syne3 (Nesprin-3), Danio rerio [X1WGA9]

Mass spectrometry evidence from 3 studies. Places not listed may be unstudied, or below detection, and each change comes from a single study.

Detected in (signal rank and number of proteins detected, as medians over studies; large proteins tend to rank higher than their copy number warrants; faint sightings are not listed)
- PAC2 cells: #1300 of 6400 (1 study)
- larval trunk: #1800 of 5700 (1 study)
- ventricle: #2600 of 5000 (1 study)
- atrium: #2800 of 5300 (1 study)